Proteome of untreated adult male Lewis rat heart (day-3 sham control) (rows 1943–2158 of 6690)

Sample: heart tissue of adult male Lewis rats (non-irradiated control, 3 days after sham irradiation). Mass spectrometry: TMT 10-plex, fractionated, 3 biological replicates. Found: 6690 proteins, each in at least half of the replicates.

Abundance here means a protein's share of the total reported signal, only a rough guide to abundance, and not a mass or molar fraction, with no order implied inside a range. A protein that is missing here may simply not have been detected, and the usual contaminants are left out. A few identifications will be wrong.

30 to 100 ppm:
Abcb6; Abcc1; Abcc4; Ablim3; Acaa1a; Acad11; Acss2; Actr1b; Ada; Adam10; Adhfe1; Adrm1; Agps; Aip; Akr1b8; Aldh3a1; Alpl; Ankhd1; Anks1a; Ano10; Ano6; Ap3m1; Apob; Apoc1; Arfgap2; Arfip1; Arhgdib; Arhgef12.
Arpc3; Atp6v0d1; Atp6v1c1; Atxn10; Bb; Bche; Blmh; Bnip3; Cbx3; Cdc42bpa; Cfi; Chmp2b; Coa7; Col5a1; Cux1; Dars2; Dcxr; Ddx21; Ddx23; Dip2b; Drg2; Eef1e1; Eefsec; Eif2a; Eif3g; Eif4e; Elavl1; Elp3.
Eps15; Esyt2; Exoc5; Exoc7; F13a1; Fam49b; Fam98a; Fhl3; Fis1; Fubp3; Galnt2; Gap43; Gbf1; Gbp1; Gbp2; Gimap4; Gnpda1; Gps1; Gstm1; Gstt2; Gtpbp1; Guf1; hdac6; Hmbs; Hmga1; Hpcal1; Hsdl1; Htatsf1.
Impa1; Isoc2b; Itga5; Jak1; Kpna6; Lig3; Lnpk; LOC100909664; LOC102556337; LOC108348180; LOC681410; Lpcat3; Lrpap1; Lrrc39; Luc7l2; Lyrm4; Map2k6; Mapre1; Marcks; Metap2; Mif; Mmab; Mri1; Mrpl20; Mrpl22; Mrpl39; Mrpl41; Mrpl46.
Mrpl48; Mrpl58; Mrpl9; Mrps34; Myef2; Myo1e; Naa35; Naga; Naxe; Ncam1; Ncln; Nde1; Ndufaf7; Niban1; Nop56; Nqo2; Nt5dc3; Nucb2; Nudt19; Nup153; Orm1; Osbpl1a; P33monox; P4ha1; Pak2; Pars2; Pdcd5; Pfas.
Pfdn2; Phka1; Pkg; Plcb3; Plcg1; Plin5; Popdc2; Prepl; Prkra; Prpf31; Prpsap2; Psma2; Ptk2; Q7TP07 (Da1-12); Qrsl1; Rab35; Rab4a; Rasal2; Rbm15; Retsat; RGD1562230; Rheb; Rptor; Ruvbl1; Sae1; Scpep1; Sec63; Sept4.
Sfxn3; Sgpl1; Sirt5; Sltm; Snap23; Snrpd2; Sntb2; Snx9; Spart; Srsf3; Srsf4; Stoml2; Sts; Stx12; Susd2; Syne3; Synj1; Synj2bp; Tanc1; Tap2; Tefm; Thbs1; Thnsl1; Tinagl1; Tmem69; Tom1l2; Tomm22; Trappc3.
Trappc5; Triobp; Trip10; Trip12; Txn2; Txnl1; Txnrd3; Ube2o; Ube3a; Ubr1; Ubxn4; Usp4; Vbp1; Vps18; Vps33a; Washc5; Wipi1; Xpnpep2; Ywhaq; Zmpste24.